NPNT, Nephronectin in Macaca mulatta

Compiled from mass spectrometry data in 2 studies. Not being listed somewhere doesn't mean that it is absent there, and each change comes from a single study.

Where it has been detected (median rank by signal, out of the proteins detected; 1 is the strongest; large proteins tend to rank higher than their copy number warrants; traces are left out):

lung [no. 350 of 6200 (1 study)]
aortic arch [no. 670 of 4800 (1 study)]
carotid artery [no. 780 of 4500 (1 study)]
seminal plasma [no. 570 of 1600 (1 study)]
pituitary gland [no. 1700 of 7200 (1 study)]
fallopian tube [no. 2300 of 6400 (1 study)]
kidney [no. 3300 of 5900 (1 study)]
ileocecum [no. 3600 of 5300 (1 study)]

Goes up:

elderly (23-27 years) vs juvenile (3 years) [aortic arch of female rhesus macaques]: 4.1x (n=4)